**Drosophila melanogaster Vps35, Vacuolar protein sorting-associated protein 35**

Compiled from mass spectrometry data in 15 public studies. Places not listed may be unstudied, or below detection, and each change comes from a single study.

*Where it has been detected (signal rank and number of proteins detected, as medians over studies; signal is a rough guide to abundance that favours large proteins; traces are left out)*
- S2R+ cells | rank 810 of 4200 (1 study)
- prepupa | rank 1300 of 6900 (1 study)
- S2 cells (Drosophila melanogaster with Cricket paralysis virus) | rank 650 of 1400 (1 study)
- S2 cells | rank 660 of 1400 (1 study)
- head | rank 1300 of 5300 (3 studies, 1200 to 1600)
- midgut | rank 810 of 1900 (2 studies, 570 to 1000)
- larva | rank 1400 of 5100 (2 studies, 1200 to 1600)
- testis | rank 2100 of 5700 (1 study)
- whole body | rank 1600 of 3100 (3 studies, 550 to 1800)

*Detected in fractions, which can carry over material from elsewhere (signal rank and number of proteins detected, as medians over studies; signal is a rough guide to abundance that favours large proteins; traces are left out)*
- L2-4 cells, cytoplasm | rank 660 of 3300 (1 study)
- L2-4 cells, membranes | rank 920 of 3900 (1 study)

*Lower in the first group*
- indirect flight muscles of adult Drosophila melanogaster | salm knockdown vs wild type | 1.6-fold (n=2)

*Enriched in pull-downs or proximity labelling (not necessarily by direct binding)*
- streptavidin pull-downs of biotinylated proteins from flies with pan-neuronal expression of TurboID-Rab2 | active TurboID-Rab2 Q65L vs inactive TurboID-Rab2 S20N | 3.6-fold (n=4)

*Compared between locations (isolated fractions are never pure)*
- Drosophila melanogaster | jump muscle vs flight muscle | 1.8-fold lower (n=2)